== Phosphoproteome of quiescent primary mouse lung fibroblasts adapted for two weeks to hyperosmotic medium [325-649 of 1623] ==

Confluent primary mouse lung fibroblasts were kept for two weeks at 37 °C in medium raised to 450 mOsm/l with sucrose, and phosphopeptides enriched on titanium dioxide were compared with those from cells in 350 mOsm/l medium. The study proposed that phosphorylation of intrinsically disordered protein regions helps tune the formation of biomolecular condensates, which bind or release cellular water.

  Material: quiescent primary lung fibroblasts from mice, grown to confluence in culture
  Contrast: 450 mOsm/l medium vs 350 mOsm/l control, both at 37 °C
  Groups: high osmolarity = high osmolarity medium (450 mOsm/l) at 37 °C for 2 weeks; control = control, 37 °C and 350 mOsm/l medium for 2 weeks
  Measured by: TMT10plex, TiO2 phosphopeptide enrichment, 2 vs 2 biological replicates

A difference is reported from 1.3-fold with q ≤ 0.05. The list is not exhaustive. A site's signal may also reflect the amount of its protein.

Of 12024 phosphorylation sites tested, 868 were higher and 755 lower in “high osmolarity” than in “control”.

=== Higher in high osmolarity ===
Gene	Site	Accession	Protein	Fold change	Consistent replicates
Ppp1r12a	S509	Q9DBR7	Protein phosphatase 1 regulatory subunit 12A	1.8x	2/2
Nisch	S543	Q80TM9	Nischarin	1.8x	2/2
Irs2	T1091	P81122	Insulin receptor substrate 2	1.8x	2/2
Wwc2	S1017	Q6NXJ0	Protein WWC2	1.8x	2/2
Specc1l	S833	Q2KN98	Cytospin-A	1.8x	2/2
Cobll1	S366	Q3UMF0	Cordon-bleu protein-like 1	1.8x	2/2
Speg	T2847	Q62407	Striated muscle-specific serine/threonine-protein kinase	1.8x	2/2
Sik2	S342	Q8CFH6	Serine/threonine-protein kinase SIK2	1.8x	2/2
Prkd1	S255	Q62101	Serine/threonine-protein kinase D1	1.8x	2/2
Ndrg1	T335	Q62433	Protein NDRG1	1.8x	2/2
Speg	S423	Q62407	Striated muscle-specific serine/threonine-protein kinase	1.8x	2/2
Dhrs7	S145	Q9CXR1	Dehydrogenase/reductase SDR family member 7	1.8x	2/2
Basp1	S131	Q91XV3	Brain acid soluble protein 1	1.8x	2/2
Prpf38b	S321	Q80SY5	Pre-mRNA-splicing factor 38B	1.8x	2/2
Atp1a1	S16	Q8VDN2	Sodium/potassium-transporting ATPase subunit alpha-1	1.8x	2/2
Srsf10	S156 and/or S158 and/or S160	Q9R0U0	Serine/arginine-rich splicing factor 10	1.8x	2/2
Atp7a	S272	Q64430	Copper-transporting ATPase 1	1.8x	2/2
Cald1	S155	E9QA15	Caldesmon 1	1.8x	2/2
Pbxip1	T148	Q3TVI8	Pre-B-cell leukemia transcription factor-interacting protein 1	1.8x	2/2
Fxr1	S643	Q61584	RNA-binding protein FXR1	1.7x	2/2
Ctnnb1	S552	Q02248	Catenin beta-1	1.7x	2/2
Sec16a	S1323	E9QAT4	Protein transport protein Sec16A	1.7x	2/2
Tppp	S31	Q7TQD2	Tubulin polymerization-promoting protein	1.7x	2/2
Irs2	S728	P81122	Insulin receptor substrate 2	1.7x	2/2
Tnks1bp1	S429	P58871	182 kDa tankyrase-1-binding protein	1.7x	2/2
Uaca	S287	Q8CGB3	Uveal autoantigen with coiled-coil domains and ankyrin repeats	1.7x	2/2
Tcirg1	S693	Q9JL12	V-type proton ATPase subunit a	1.7x	2/2
Rtn4	S953	Q99P72	Reticulon-4	1.7x	2/2
Wwc2	S37	Q6NXJ0	Protein WWC2	1.7x	2/2
Tacc1	S119	Q6Y685	Transforming acidic coiled-coil-containing protein 1	1.7x	2/2
Phldb2	S410	Q8K1N2	Pleckstrin homology-like domain family B member 2	1.7x	2/2
Mbp	S96	P04370	Myelin basic protein	1.7x	2/2
Ahnak2	S841	F7DBB3		1.7x	2/2
Bcl6	S334	P41183	B-cell lymphoma 6 protein homolog	1.7x	2/2
Phactr4	T146	Q501J7	Phosphatase and actin regulator 4	1.7x	2/2
Plekhg3	S862	Q4VAC9	Pleckstrin homology domain-containing family G member 3	1.7x	2/2
Stk24	S4	Q99KH8	Serine/threonine-protein kinase 24	1.7x	2/2
Fnbp4	S472	Q6ZQ03	Formin-binding protein 4	1.7x	2/2
Frmd8	S409	Q3UFK8	FERM domain-containing protein 8	1.7x	2/2
Cobll1	S897	Q3UMF0	Cordon-bleu protein-like 1	1.7x	2/2
Nt5c2	T510	Q3V1L4	Cytosolic purine 5'-nucleotidase	1.7x	2/2
Cobll1	T894	Q3UMF0	Cordon-bleu protein-like 1	1.7x	2/2
Cc2d1a	T91	Q8K1A6	Coiled-coil and C2 domain-containing protein 1A	1.7x	2/2
Basp1	T36	Q91XV3	Brain acid soluble protein 1	1.7x	2/2
Raph1	T190	F2Z3U3	Ras association (RalGDS/AF-6) and pleckstrin homology domains 1	1.7x	2/2
Ppp1r9b	S94	Q6R891	Neurabin-2	1.7x	2/2
Arhgef7	S655	Q9ES28	Rho guanine nucleotide exchange factor 7	1.7x	2/2
Rbm15	S51	Q0VBL3	RNA-binding protein 15	1.7x	2/2
Tns2	S455	Q8CGB6	Tensin-2	1.7x	2/2
Ehbp1l1	S1460	Q99MS7	EH domain-binding protein 1-like protein 1	1.7x	2/2
Ppp1r12a	T508	Q9DBR7	Protein phosphatase 1 regulatory subunit 12A	1.7x	2/2
Map1a	S2603	Q9QYR6	Microtubule-associated protein 1A	1.7x	2/2
C2cd2l	S662	Q80X80	Phospholipid transfer protein C2CD2L	1.7x	2/2
Mast3	S156	Q3U214	Microtubule-associated serine/threonine-protein kinase 3	1.7x	2/2
Enah	S637	Q03173	Protein enabled homolog	1.7x	2/2
Gramd3	S252	Q9D2W5	GRAM domain-containing protein 3	1.7x	2/2
Ahnak	S5555	E9Q616	AHNAK nucleoprotein	1.7x	2/2
Ccdc85a	S342	Q5SP85	Coiled-coil domain-containing protein 85A	1.7x	2/2
Spag9	S493	Q58A65	C-Jun-amino-terminal kinase-interacting protein 4	1.7x	2/2
Hnrnph1	S221	O35737	Heterogeneous nuclear ribonucleoprotein H	1.7x	2/2
Akap8l	S284	Q9R0L7	A-kinase anchor protein 8-like	1.7x	2/2
Tcp11l2	S50 and/or S55	Q8K1H7	T-complex protein 11-like protein 2	1.7x	2/2
Osbp	S380	Q3B7Z2	Oxysterol-binding protein 1	1.7x	2/2
Hbp1	S242	Q8R316	HMG box-containing protein 1	1.7x	2/2
Ndrg1	S336	Q62433	Protein NDRG1	1.7x	2/2
Ndrg1	T328	Q62433	Protein NDRG1	1.7x	2/2
Ldlr	S843	P35951	Low-density lipoprotein receptor	1.7x	2/2
Larp4b	S721	Q6A0A2	La-related protein 4B	1.7x	2/2
Cd2ap	S580	Q9JLQ0	CD2-associated protein	1.7x	2/2
Srp14	S44	P16254	Signal recognition particle 14 kDa protein	1.7x	2/2
Pik3r4	S853	Q8VD65	Phosphoinositide 3-kinase regulatory subunit 4	1.7x	2/2
Pxn	S258	Q8VI36	Paxillin	1.7x	2/2
Slc7a6os	S305	Q7TPE5	Probable RNA polymerase II nuclear localization protein SLC7A6OS	1.7x	2/2
Akap2	S1012	F7AA26	A-kinase anchor protein 2	1.7x	2/2
Gpam	S687 and/or S694	Q61586	Glycerol-3-phosphate acyltransferase 1, mitochondrial	1.7x	2/2
Epb4.1l1	S654 and/or S659	A2AUK8	Band 4.1-like protein 1	1.7x	2/2
Elmo1	S344	Q8BPU7	Engulfment and cell motility protein 1	1.7x	2/2
Basp1	S192	Q91XV3	Brain acid soluble protein 1	1.7x	2/2
Agrn	S571	A2ASQ1	Agrin	1.7x	2/2
Cep170	S950	Q6A065	Centrosomal protein of 170 kDa	1.7x	2/2
Arhgef40	S1080	Q3UPH7	Rho guanine nucleotide exchange factor 40	1.7x	2/2
Rab11fip1	S358	Q9D620	Rab11 family-interacting protein 1	1.7x	2/2
Plec	S1729	Q9QXS1	Plectin	1.7x	2/2
Yap1	T48	P46938	Transcriptional coactivator YAP1	1.7x	2/2
Epb4.1l3	S751	A7YY80	Band 4.1-like protein 3	1.7x	2/2
Atl1	S23	Q8BH66	Atlastin-1	1.7x	2/2
Edc4	S884	Q3UJB9	Enhancer of mRNA-decapping protein 4	1.7x	2/2
Ppp2r5d	S81	Q99PC9	Serine/threonine-protein phosphatase 2A 56 kDa regulatory subunit	1.7x	2/2
Lyst	S1503	P97412	Lysosomal-trafficking regulator	1.6x	2/2
Pxn	S533	Q8VI36	Paxillin	1.6x	2/2
Lysmd3	S55	Q99LE3	LysM and putative peptidoglycan-binding domain-containing protein 3	1.6x	2/2
Pebp1	S52	P70296	Phosphatidylethanolamine-binding protein 1	1.6x	2/2
Zfp217	S621	Q3U0X6	Zinc finger protein 217	1.6x	2/2
Pgm3	S64	Q9CYR6	Phosphoacetylglucosamine mutase	1.6x	2/2
Stard13	S572	Q923Q2	StAR-related lipid transfer protein 13	1.6x	2/2
Wipf2	S155	Q6PEV3	WAS/WASL-interacting protein family member 2	1.6x	2/2
Cobll1	S896	Q3UMF0	Cordon-bleu protein-like 1	1.6x	2/2
Cobll1	S546	Q3UMF0	Cordon-bleu protein-like 1	1.6x	2/2
Igf1r	Y1167	Q60751	Tyrosine-protein kinase receptor	1.6x	2/2
Cys1	T23	Q8R4T1	Cystin 1	1.6x	2/2
Atg2b	S379	Q80XK6	Autophagy-related protein 2 homolog B	1.6x	2/2
Pbxip1	S142 and/or S143 and/or S144	Q3TVI8	Pre-B-cell leukemia transcription factor-interacting protein 1	1.6x	2/2
Flna	S2152	Q8BTM8	Filamin-A	1.6x	2/2
Nisch	S545	Q80TM9	Nischarin	1.6x	2/2
Cep170	T639	Q6A065	Centrosomal protein of 170 kDa	1.6x	2/2
Casp12	S104	O08736	Caspase	1.6x	2/2
Stx1a	T21	O35526	Syntaxin-1A	1.6x	2/2
Txlng	S79	Q8BHN1	Gamma-taxilin	1.6x	2/2
Zfml	S606	A0A0N4SV80	Zinc finger protein 638	1.6x	2/2
Srsf1	S242	Q6PDM2	Serine/arginine-rich splicing factor 1	1.6x	2/2
Prrc2c	T617	Q3TLH4	Protein PRRC2C	1.6x	2/2
Rtn4	S839	Q99P72	Reticulon-4	1.6x	2/2
Ythdc1	S152	E9Q5K9	YTH domain-containing protein 1	1.6x	2/2
Msi1	S15	Q61474	RNA-binding protein Musashi homolog 1	1.6x	2/2
Hal	S635	P35492	Histidine ammonia-lyase	1.6x	2/2
Mast4	T1380	Q811L6	Microtubule-associated serine/threonine-protein kinase 4	1.6x	2/2
Sufu	S346	Q9Z0P7	Suppressor of fused homolog	1.6x	2/2
Q3TQI7	S24	Q3TQI7	Splicing factor C9orf78 homolog	1.6x	2/2
Dusp16	S454	Q920R2	MAP kinase phosphatase-7	1.6x	2/2
Osbp	S383	Q3B7Z2	Oxysterol-binding protein 1	1.6x	2/2
Rtn4	S836	Q99P72	Reticulon-4	1.6x	2/2
Ahnak	S5512	E9Q616	AHNAK nucleoprotein	1.6x	2/2
Hgsnat	S238	Q3UDW8	Heparan-alpha-glucosaminide N-acetyltransferase	1.6x	2/2
Rtn4	S768	Q99P72	Reticulon-4	1.6x	2/2
Yap1	S46	P46938	Transcriptional coactivator YAP1	1.6x	2/2
Wdr70	S641	Q3TWF6	WD repeat-containing protein 70	1.6x	2/2
Plekhg3	S736 and/or S737	Q4VAC9	Pleckstrin homology domain-containing family G member 3	1.6x	2/2
Nufip2	S303	Q5F2E7	FMR1-interacting protein NUFIP2	1.6x	2/2
Otud7b	S471	B2RUR8	OTU domain-containing protein 7B	1.6x	2/2
Mast3	S769	Q3U214	Microtubule-associated serine/threonine-protein kinase 3	1.6x	2/2
Sash1	S1016	P59808	SAM and SH3 domain-containing protein 1	1.6x	2/2
Ptk2b	Y580	Q9QVP9	Protein-tyrosine kinase 2-beta	1.6x	2/2
Ankrd50	S216	F7BE84	Ankyrin repeat domain 50	1.6x	2/2
Fermt2	S339	Q8CIB5	Fermitin family homolog 2	1.6x	2/2
Isyna1	T523	Q9JHU9	Inositol-3-phosphate synthase 1	1.6x	2/2
Eps8l2	S462	Q99K30	Epidermal growth factor receptor kinase substrate 8-like protein 2	1.6x	2/2
Ahnak	S5553	E9Q616	AHNAK nucleoprotein	1.6x	2/2
Atg16l1	S287	Q8C0J2	Autophagy-related protein 16-1	1.6x	2/2
Dtna	S645	Q9D2N4	Dystrobrevin	1.6x	2/2
Rab9	S179	Q0PD48	Ras-related protein Rab-9A	1.6x	2/2
Cobll1	S770	Q3UMF0	Cordon-bleu protein-like 1	1.6x	2/2
Ndrg1	S332	Q62433	Protein NDRG1	1.6x	2/2
Tuba1b	S439	P05213	Tubulin alpha-1B chain	1.6x	2/2
Ankrd63	S203	A2ARS0	Ankyrin repeat domain-containing protein 63	1.6x	2/2
Prrx1	S74 and/or T76	P63013	Paired mesoderm homeobox protein 1	1.6x	2/2
Plxna4	S1629	Q80UG2	Plexin-A4	1.6x	2/2
Rtn4	S838	Q99P72	Reticulon-4	1.6x	2/2
Trip12	S1409	G5E870	E3 ubiquitin-protein ligase TRIP12	1.6x	2/2
Fam110c	S347 and/or T354	Q8VE94	Protein FAM110C	1.6x	2/2
Zc3h11a	S750	Q6NZF1	Zinc finger CCCH domain-containing protein 11A	1.6x	2/2
Rhbdf2	S295 and/or S298	Q80WQ6	Inactive rhomboid protein 2	1.6x	2/2
Cep170	S829	Q6A065	Centrosomal protein of 170 kDa	1.6x	2/2
Sec16a	S1239	E9QAT4	Protein transport protein Sec16A	1.6x	2/2
Igfbp5	S115	Q07079	Insulin-like growth factor-binding protein 5	1.6x	2/2
Mapk6	S189	Q61532	Mitogen-activated protein kinase 6	1.6x	2/2
Stk11ip	S388	Q3TAA7	Serine/threonine-protein kinase 11-interacting protein	1.6x	2/2
Tns3	S769	Q5SSZ5	Tensin-3	1.6x	2/2
Sec16a	S2070	E9QAT4	Protein transport protein Sec16A	1.6x	2/2
Foxo3	S252	Q9WVH4	Forkhead box protein O3	1.6x	2/2
Sfr1	S115	Q8BP27	Swi5-dependent recombination DNA repair protein 1 homolog	1.6x	2/2
Ppfia1	S667	B2RXW8	Ppfia1 protein	1.6x	2/2
Fermt2	S351	Q8CIB5	Fermitin family homolog 2	1.6x	2/2

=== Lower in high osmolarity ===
Gene name	Site	Accession	Protein name	Fold change	Consistent replicates
Nup62	S412	Q63850	Nuclear pore glycoprotein p62	1.8x	2/2
Rcsd1	S105 and/or S108	Q3UZA1	CapZ-interacting protein	1.8x	2/2
Sqstm1	T272	Q64337	Sequestosome-1	1.8x	2/2
Sqstm1	T271	Q64337	Sequestosome-1	1.8x	2/2
Zc3h18	S33	Q0P678	Zinc finger CCCH domain-containing protein 18	1.8x	2/2
Nes	S728	Q6P5H2	Nestin	1.8x	2/2
Prrc2b	S621	Q7TPM1	Protein PRRC2B	1.8x	2/2
Spp1	S61 and/or S62	P10923	Osteopontin	1.8x	2/2
Dek	S311	Q7TNV0	Protein DEK	1.8x	2/2
Nes	S731	Q6P5H2	Nestin	1.8x	2/2
Mki67	S517	E9PVX6	Proliferation marker protein Ki-67	1.8x	2/2
Golm1	S213	Q91XA2	Golgi membrane protein 1	1.8x	2/2
Rsf1	S1347	E9PWW9	Remodeling and spacing factor 1	1.8x	2/2
Incenp	S259	Q9WU62	Inner centromere protein	1.8x	2/2
Golim4	Y633	Q8BXA1	Golgi integral membrane protein 4	1.8x	2/2
Carmil1	S1070	Q6EDY6	F-actin-uncapping protein LRRC16A	1.8x	2/2
Hnrnpa1	S22	P49312	Heterogeneous nuclear ribonucleoprotein A1	1.8x	2/2
Stim1	S575	P70302	Stromal interaction molecule 1	1.8x	2/2
Itgb1	T777	P09055	Integrin beta-1	1.8x	2/2
Fam98a	S258	Q3TJZ6	Protein FAM98A	1.8x	2/2
Itgb4	T1526	A2A863	Integrin beta	1.8x	2/2
Map7d1	T103	A2AJI0	MAP7 domain-containing protein 1	1.8x	2/2
Sytl1	S397	Q99N80	Synaptotagmin-like protein 1	1.8x	2/2
Flna	S1055	Q8BTM8	Filamin-A	1.8x	2/2
Trrap	S749	Q80YV3	Transformation/transcription domain-associated protein	1.8x	2/2
Bclaf1	S153	Q8K019	Bcl-2-associated transcription factor 1	1.8x	2/2
Spp1	S238	P10923	Osteopontin	1.8x	2/2
Zc2hc1a	S222	Q8BJH1	Zinc finger C2HC domain-containing protein 1A	1.8x	2/2
Mast2	S1319	Q60592	Microtubule-associated serine/threonine-protein kinase 2	1.8x	2/2
Cpox	S99	P36552	Oxygen-dependent coproporphyrinogen-III oxidase, mitochondrial	1.7x	2/2
Ddx51	S432	Q6P9R1	ATP-dependent RNA helicase DDX51	1.7x	2/2
Cox6a2	S9 and/or S11	P43023	Cytochrome c oxidase subunit 6A, mitochondrial	1.7x	2/2
Zw10	S438	O54692	Centromere/kinetochore protein zw10 homolog	1.7x	2/2
Prpf40b	S831	Q80W14	Pre-mRNA-processing factor 40 homolog B	1.7x	2/2
Thoc2	S1219	B1AZI6	THO complex subunit 2	1.7x	2/2
Tmpo	S158	Q61033	Lamina-associated polypeptide 2, isoforms alpha/zeta	1.7x	2/2
Des	S25	P31001	Desmin	1.7x	2/2
Flnb	S789	Q80X90	Filamin-B	1.7x	2/2
Igfbp3	S202	P47878	Insulin-like growth factor-binding protein 3	1.7x	2/2
Sqstm1	S334	Q64337	Sequestosome-1	1.7x	2/2
Eif5b	S591	Q05D44	Eukaryotic translation initiation factor 5B	1.7x	2/2
Rrm2	S20	P11157	Ribonucleoside-diphosphate reductase subunit M2	1.7x	2/2
Eloa	S82	Q8CB77	Elongin-A	1.7x	2/2
Atxn2l	S333	Q7TQH0	Ataxin-2-like protein	1.7x	2/2
Spty2d1	S484	Q68FG3	Protein SPT2 homolog	1.7x	2/2
Anln	S180	Q8K298	Anillin	1.7x	2/2
Parp3	T21	Q3ULW8	Protein mono-ADP-ribosyltransferase PARP3	1.7x	2/2
Mxra8	S423	Q9DBV4	Matrix remodeling-associated protein 8	1.7x	2/2
Pwwp2b	S254	E9Q9M8	PWWP domain containing 2B	1.7x	2/2
Golim4	S540	Q8BXA1	Golgi integral membrane protein 4	1.7x	2/2
Chd1	S172 and/or Y181	P40201	Chromodomain-helicase-DNA-binding protein 1	1.7x	2/2
Tpd52	S170	Q62393	Tumor protein D52	1.7x	2/2
Pola1	S215	P33609	DNA polymerase alpha catalytic subunit	1.7x	2/2
Ivl	S24	P48997	Involucrin	1.7x	2/2
Serpinh1	S377	P19324	Serpin H1	1.7x	2/2
Anp32a	S77	O35381	Acidic leucine-rich nuclear phosphoprotein 32 family member A	1.7x	2/2
Ltbp3	S1139	Q61810	Latent-transforming growth factor beta-binding protein 3	1.7x	2/2
Ivl	S91	P48997	Involucrin	1.7x	2/2
Mettl15	S358	Q9DCL4	12S rRNA N(4)-cytidine methyltransferase METTL15	1.7x	2/2
Bltp3b	S423	A2RSJ4	Bridge-like lipid transfer protein family member 3B	1.7x	2/2
Chlsn	S180	Q9CXL3	Cholesin	1.7x	2/2
Cobl	S1128	Q5NBX1	Protein cordon-bleu	1.7x	2/2
Zfhx3	S2634	Q61329	Zinc finger homeobox protein 3	1.7x	2/2
Mast2	S14	Q60592	Microtubule-associated serine/threonine-protein kinase 2	1.7x	2/2
Des	S31	P31001	Desmin	1.7x	2/2
Cxadr	S286	P97792	Coxsackievirus and adenovirus receptor homolog	1.7x	2/2
Naa38	S29	Q9D2U5	N-alpha-acetyltransferase 38, NatC auxiliary subunit	1.7x	2/2
Myh9	S1114	Q8VDD5	Myosin-9	1.7x	2/2
Nes	S688	Q6P5H2	Nestin	1.7x	2/2
Sun2	S83	Q8BJS4	SUN domain-containing protein 2	1.7x	2/2
Ciz1	S693	Q70KX6	Cip1-interacting zinc-finger protein	1.7x	2/2
Dzip3	S1105	Q7TPV2	E3 ubiquitin-protein ligase DZIP3	1.7x	2/2
Flna	S1010	Q8BTM8	Filamin-A	1.7x	2/2
Ezh2	S380	Q61188	Histone-lysine N-methyltransferase EZH2	1.7x	2/2
Rrp15	S265	Q9CYX7	RRP15-like protein	1.7x	2/2
R3hdm1	S973	B9EHE8	R3hdm1 protein	1.7x	2/2
Map4	T658	P27546	Microtubule-associated protein 4	1.7x	2/2
Fkbp7	S206	O54998	Peptidyl-prolyl cis-trans isomerase FKBP7	1.7x	2/2
Rcsd1	S68	Q3UZA1	CapZ-interacting protein	1.7x	2/2
Bcl7c	T118 and/or T128	O08664	B-cell CLL/lymphoma 7 protein family member C	1.7x	2/2
Fubp3	S296	A2AJ72	Far upstream element (FUSE) binding protein 3	1.7x	2/2
Map4	S667	P27546	Microtubule-associated protein 4	1.7x	2/2
Kiaa1671	S259 and/or S262	Q8BRV5	Uncharacterized protein KIAA1671	1.7x	2/2
Kmt2b	T2079	O08550	Histone-lysine N-methyltransferase	1.7x	2/2
Kif20a	S542	P97329	Kinesin-like protein KIF20A	1.7x	2/2
Myo1c	S815	Q9WTI7	Unconventional myosin-Ic	1.7x	2/2
Mcm2	S21	P97310	DNA helicase	1.7x	2/2
Atf2	S72	P16951	Cyclic AMP-dependent transcription factor ATF-2	1.7x	2/2
Sec61a1	S408	P61620	Protein transport protein Sec61 subunit alpha isoform 1	1.7x	2/2
Mcm2	S139	P97310	DNA helicase	1.7x	2/2
Map1b	S1403	P14873	Microtubule-associated protein 1B	1.7x	2/2
Trio	S2458	Q0KL02	Triple functional domain protein	1.7x	2/2
Trio	S2462	Q0KL02	Triple functional domain protein	1.7x	2/2
Micall2	S655	Q3TN34	MICAL-like protein 2	1.7x	2/2
Sytl1	S475	Q99N80	Synaptotagmin-like protein 1	1.7x	2/2
Flnc	S1729	Q8VHX6	Filamin-C	1.7x	2/2
Add3	S677	Q9QYB5	Gamma-adducin	1.7x	2/2
Tln1	S2162	P26039	Talin-1	1.7x	2/2
Ssrp1	S659	Q08943	FACT complex subunit SSRP1	1.7x	2/2
Fam207a	S38	Q8C660	Protein FAM207A	1.7x	2/2
Fn1	S42	P11276	Fibronectin	1.7x	2/2
Rif1	S1565	Q6PR54	Telomere-associated protein RIF1	1.7x	2/2
Tcof1	S593	O08784	Treacle protein	1.7x	2/2
Marf1	S65	Q8BJ34	Meiosis regulator and mRNA stability factor 1	1.7x	2/2
Map4	S598	P27546	Microtubule-associated protein 4	1.7x	2/2
Tshz3	S682	Q8CGV9	Teashirt homolog 3	1.7x	2/2
Kdm5c	S897	P41230	Lysine-specific demethylase 5C	1.7x	2/2
Kif2a	S75	P28740	Kinesin-like protein	1.7x	2/2
Ppp1r13l	S151	Q5I1X5	RelA-associated inhibitor	1.7x	2/2
Sub1	S9	P11031	Activated RNA polymerase II transcriptional coactivator p15	1.7x	2/2
Wdr3	S249	Q8BHB4	WD repeat-containing protein 3	1.6x	2/2
Zcchc9	S53	Q8R1J3	Zinc finger CCHC domain-containing protein 9	1.6x	2/2
Crtc3	S332	Q91X84	CREB-regulated transcription coactivator 3	1.6x	2/2
Rpn1	S543	Q91YQ5	Dolichyl-diphosphooligosaccharide--protein glycosyltransferase subunit 1	1.6x	2/2
Sub1	S92	P11031	Activated RNA polymerase II transcriptional coactivator p15	1.6x	2/2
Pdia3	S303	P27773	Protein disulfide-isomerase A3	1.6x	2/2
Cobl	S676	Q5NBX1	Protein cordon-bleu	1.6x	2/2
Tmem88	S145	Q9D0N8	Transmembrane protein 88	1.6x	2/2
Dnmt3a	S102	O88508	DNA (cytosine-5)-methyltransferase 3A	1.6x	2/2
Ciz1	S648	Q70KX6	Cip1-interacting zinc-finger protein	1.6x	2/2
Fgd1	T710 and/or S714	P52734	FYVE, RhoGEF and PH domain-containing protein 1	1.6x	2/2
Fn1	S285	P11276	Fibronectin	1.6x	2/2
Tcof1	S88	O08784	Treacle protein	1.6x	2/2
Tmpo	S167	Q61033	Lamina-associated polypeptide 2, isoforms alpha/zeta	1.6x	2/2
Shmt2	T420	Q9CZN7	Serine hydroxymethyltransferase, mitochondrial	1.6x	2/2
Cep170b	T541	Q80U49	Centrosomal protein of 170 kDa protein B	1.6x	2/2
Mta1	S449	Q8K4B0	Metastasis-associated protein MTA1	1.6x	2/2
Map1b	S2030	P14873	Microtubule-associated protein 1B	1.6x	2/2
Map7d1	S118	A2AJI0	MAP7 domain-containing protein 1	1.6x	2/2
Farp2	S1058	Q91VS8	FERM, ARHGEF and pleckstrin domain-containing protein 2	1.6x	2/2
Nol12	S135	Q8BG17	Nucleolar protein 12	1.6x	2/2
Uri1	S411	Q3TLD5	Unconventional prefoldin RPB5 interactor	1.6x	2/2
Dnmt1	S717	P13864	DNA (cytosine-5)-methyltransferase 1	1.6x	2/2
Esyt2	S667	Q3TZZ7	Extended synaptotagmin-2	1.6x	2/2
Plekha5	S574	E9Q6H8	Pleckstrin homology domain containing, family A member 5	1.6x	2/2
Hnrnpa3	S43	Q8BG05	Heterogeneous nuclear ribonucleoprotein A3	1.6x	2/2
Ralgps2	T290	Q9ERD6	Ras-specific guanine nucleotide-releasing factor RalGPS2	1.6x	2/2
Serhl	S210	Q9EPB5	Serine hydrolase-like protein	1.6x	2/2
Rps6ka4	S773	Q9Z2B9	Ribosomal protein S6 kinase alpha-4	1.6x	2/2
Chdh	S83	Q8BJ64	Choline dehydrogenase, mitochondrial	1.6x	2/2
Gga2	S414	Q6P5E6	ADP-ribosylation factor-binding protein GGA2	1.6x	2/2
Nes	S963	Q6P5H2	Nestin	1.6x	2/2
Vim	S56	P20152	Vimentin	1.6x	2/2
Sqstm1	S368	Q64337	Sequestosome-1	1.6x	2/2
Palld	S1141	Q9ET54	Palladin	1.6x	2/2
Flna	S1084	Q8BTM8	Filamin-A	1.6x	2/2
Nfib	S487	P97863	Nuclear factor 1	1.6x	2/2
Rbmxl1	S58	Q91VM5	RNA binding motif protein, X-linked-like-1	1.6x	2/2
Naa38	S22 and/or S25	Q9D2U5	N-alpha-acetyltransferase 38, NatC auxiliary subunit	1.6x	2/2
Morc4	S606	Q8BMD7	MORC family CW-type zinc finger protein 4	1.6x	2/2
Inpp5f	S936	Q8CDA1	Phosphatidylinositide phosphatase SAC2	1.6x	2/2
Pknox1	S33	O70477	Homeobox protein PKNOX1	1.6x	2/2
Pwwp4a	S53	Q52KH6	PWWP domain containing 4A	1.6x	2/2
Gigyf2	S30	Q6Y7W8	GRB10-interacting GYF protein 2	1.6x	2/2
Fscn1	S127	Q61553	Fascin	1.6x	2/2
Golga3	S979	P55937	Golgin subfamily A member 3	1.6x	2/2
Spp1	S183	P10923	Osteopontin	1.6x	2/2
Hnrnpa0	S88	Q9CX86	Heterogeneous nuclear ribonucleoprotein A0	1.6x	2/2
Slc20a2	S268	Q80UP8	Sodium-dependent phosphate transporter 2	1.6x	2/2
Ltbp4	S1557	E9QPS5	Latent-transforming growth factor beta-binding protein 4	1.6x	2/2
Nsun2	S723	Q1HFZ0	tRNA (cytosine(34)-C(5))-methyltransferase	1.6x	2/2
Ddx20	S569	Q9JJY4	Probable ATP-dependent RNA helicase DDX20	1.6x	2/2
Fyb	S27	A0A2I3BPY6	FYN-binding protein	1.6x	2/2